Homo sapiens ATP synthase subunit epsilon-like protein, mitochondrial (ATP5F1EP2)

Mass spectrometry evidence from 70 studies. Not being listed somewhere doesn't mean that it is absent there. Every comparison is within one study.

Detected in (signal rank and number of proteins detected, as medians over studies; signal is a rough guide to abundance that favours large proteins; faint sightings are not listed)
Calu-3 cells: #460 of 7400 (1 study)
colon goblet cells: #500 of 6800 (1 study)
rectal cancer: #440 of 4000 (1 study)
adrenal gland: #570 of 6300 (1 study)
ovarian tumor: #980 of 8900 (1 study)
prostate cancer cells: #1100 of 8400 (2 studies, 570 to 1600)
transplanted colon organoids: #860 of 4700 (1 study)
aortic endothelial cells: #1200 of 8600 (1 study)
neuroblastoma cells: #370 of 800 (1 study)
kidney endothelial cells: #1300 of 8500 (1 study)
Caco-2 cells (Homo sapiens with Severe acute respiratory syndrome coronavirus 2): #1100 of 5900 (2 studies, 700 to 1400)
EBC-1 cells: #1200 of 7100 (1 study)
cardiac endothelial cells: #1300 of 8400 (1 study)
colon organoids: #1200 of 7500 (1 study)
Caco-2 cells: #1100 of 5900 (2 studies, 760 to 1500)
liver endothelial cells: #1300 of 8400 (1 study)
lung endothelial cells: #1400 of 8500 (1 study)
brain endothelial cells: #1400 of 8500 (1 study)
blood outgrowth endothelial cells: #1400 of 8300 (1 study)
liver spheroids: #600 of 1500 (1 study)
SK-MEL-28 cells: #1300 of 7000 (2 studies, 500 to 2200)
HepaRG cells: #770 of 2200 (1 study)
LNCaP cells: #1500 of 6000 (3 studies, 780 to 3100)
bronchial epithelial cells: #1200 of 3700 (1 study)
small airway: #1000 of 2600 (1 study)
epithelium overlying fibroblastic foci: #1000 of 2500 (1 study)
hippocampal graft (Homo sapiens with Mus musculus): #1900 of 7600 (1 study)
exocrine pancreas parenchyma: #1600 of 5900 (1 study)
honeycomb cyst airway: #1300 of 3500 (1 study)
MDA-MB-468 cells: #2300 of 11000 (1 study)
UM-UC-3 cells: #1600 of 5200 (1 study)
T-REx-293 cells: #2200 of 8900 (1 study)
head and neck squamous cell carcinoma tumor: #2200 of 9200 (1 study)
myotubes: #1600 of 4800 (1 study)
alveoli: #910 of 1400 (1 study)
MelJuSo cells: #2100 of 6700 (1 study)
LS180 cells: #2800 of 11000 (1 study)
fibroblastic foci: #1400 of 2700 (1 study)
THP-1 macrophages: #1900 of 4800 (2 studies, 1700 to 2100)
bladder cancer cell lines: #1900 of 4900 (1 study)
BT12 cells: #1300 of 2400 (1 study)
pancreatic duct-like organoids: #1700 of 3900 (1 study)
CD4+CCR6+ T cells: #2100 of 5000 (1 study)
stem cell-derived cardiomyocyte aggregates: #1900 of 4000 (1 study)
Burkitt lymphoma tumor: #2200 of 4900 (1 study)
monocytes: #1700 of 3000 (1 study)
pancreatic stroma: #2300 of 5300 (1 study)
white matter: #2700 of 6900 (1 study)
HaCaT cells (Homo sapiens with Human alphaherpesvirus 1): #2700 of 5800 (1 study)
MDA-MB-231 cells: #2900 of 7000 (3 studies, 1700 to 3100)
HaCaT cells: #2700 of 5800 (1 study)
SeAx cells: #2100 of 3500 (1 study)
A549 cells (Homo sapiens with Human adenovirus C serotype 5): #2700 of 5600 (1 study)
pancreatic stellate cells: #2300 of 4200 (1 study)
urinary bladder: #2500 of 4600 (1 study)
RPE1 cells: #2100 of 3000 (1 study)
glioblastoma stem cells: #2200 of 3400 (1 study)
melanoma: #3300 of 7400 (2 studies, 3100 to 3500)
BT-549 cells: #3300 of 7000 (1 study)
A549 cells: #3400 of 7700 (4 studies, 880 to 4100)
colon: #2700 of 4800 (1 study)
tumor pericytes: #3100 of 5600 (1 study)
BeWo b30 cells: #2600 of 4000 (1 study)
T24 cells: #3200 of 5700 (1 study)
medulloblastoma: #3800 of 7200 (1 study)
cancer cell lines: #3700 of 6600 (1 study)
fibroblasts (Homo sapiens with Human betaherpesvirus 5): #4000 of 6900 (1 study)
OECM-1 cells: #4000 of 6700 (1 study)
cancer-associated fibroblasts: #3900 of 6400 (1 study)
1321N1 cells: #5500 of 11000 (1 study)
K029A cells: #4300 of 6600 (1 study)
fibroblasts: #4400 of 6800 (1 study)
DU145 cells: #4200 of 6000 (1 study)
HFFF-TERT fibroblasts (Homo sapiens with Human betaherpesvirus 5): #4300 of 6200 (1 study)
fibroblasts (Homo sapiens with human cytomegalovirus): #4500 of 6600 (1 study)
iPSC-derived neural cells: #5400 of 8300 (1 study)

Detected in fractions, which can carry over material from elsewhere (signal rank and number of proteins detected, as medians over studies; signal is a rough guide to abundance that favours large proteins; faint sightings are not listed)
hippocampus, RIPA buffer extract: #350 of 4200 (1 study)
glioblastoma cells, mitochondria-associated membranes: #800 of 7500 (1 study)
retina, RIPA buffer extract: #900 of 4600 (1 study)
glomerulus, cellular fraction: #670 of 2300 (1 study)
retina, lysis buffer extract: #1100 of 4400 (1 study)
kidney organoids, cellular fraction: #1200 of 4100 (1 study)

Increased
normal human dermal fibroblasts cultured in vitro; conversion into adipocyte-like cells vs non-converted fibroblasts: 1.7-fold (n=6)
human Ff-I01 iPSCs differentiated into hepatocyte-like cells in 2D culture; day 7 of differentiation vs day 0 iPSCs: 2.9-fold (n=3)
human Ff-I01 iPSCs differentiated into hepatocyte-like cells in 2D culture; day 9 of differentiation vs day 0 iPSCs: 2.1-fold (n=3)
human Ff-I01 iPSCs differentiated into hepatocyte-like cells in 2D culture; day 11 of differentiation vs day 0 iPSCs: 2-fold (n=3)
human Ff-I01 iPSCs differentiated into hepatocyte-like cells in 2D culture; day 13 of differentiation vs day 0 iPSCs: 2.1-fold (n=3)
primary human myotubes differentiated in culture from skeletal muscle myoblasts in serum-free medium; day 10 vs day 1 of differentiation, with IGF1: 1.9-fold (n=4)

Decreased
human Calu-3 cells; SARS-CoV-2 infection (24 h) vs mock: 1.3-fold (n=3)
human Ff-I01 iPSCs differentiated into hepatocyte-like cells in 2D culture; day 21 of differentiation vs day 0 iPSCs: 2.2-fold (n=3)
human K029A melanoma cells; chronic BRAF-inhibitor resistant vs parental, both DMSO-treated: 1.7-fold (n=3)

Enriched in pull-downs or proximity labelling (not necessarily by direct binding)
Sec61b pull-downs from human HEK293 cells; wild-type Sec61b pull-down vs control pull-down: quantified only in Sec61b WT (n=2)
Sec61b pull-downs from human HEK293 cells; wild-type Sec61b pull-down with ER stress-inducing drug vs control pull-down: quantified only in Sec61b WT + drug (n=2)

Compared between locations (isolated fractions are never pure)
laser-capture microdissected formalin-fixed lung tissue from humans; fibroblastic foci vs IPF alveoli: 1.8-fold lower (n=12)